== Uncharacterized protein YJL049W (YJL049W), Saccharomyces cerevisiae [P47048] ==

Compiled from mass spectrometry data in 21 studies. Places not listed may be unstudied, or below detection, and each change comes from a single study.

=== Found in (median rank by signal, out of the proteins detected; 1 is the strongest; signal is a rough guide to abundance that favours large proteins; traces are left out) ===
cultured cells; #2400 of 4000 (15 studies, middle half 2000 to 2700)

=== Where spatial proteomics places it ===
nucleus; yeast cells

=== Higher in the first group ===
wild-type Saccharomyces cerevisiae cells grown in SCD medium; tunicamycin (4 h) vs untreated: 1.8x (n=4)

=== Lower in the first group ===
haploid Saccharomyces cerevisiae cells grown in SCD medium; glucose starvation in SC medium for 1 h vs exponential growth in glucose medium: 1.5x (n=4)

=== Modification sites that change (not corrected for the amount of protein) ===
S410 phosphorylation (P47048): W303 Saccharomyces cerevisiae cells synchronized in G1 with alpha factor and released; nocodazole mitotic arrest (90 min) vs early S-phase (30 min) after release from G1: 1.3x lower (n=3)
S410 phosphorylation (P47048): Saccharomyces cerevisiae BY4741 cells; starvation vs exponential growth: 2.9x higher (n=2)
T425 phosphorylation (P47048): Saccharomyces cerevisiae cells grown in SD medium; 8 days of starvation vs exponential growth, both untreated: 3.3x higher (n=3)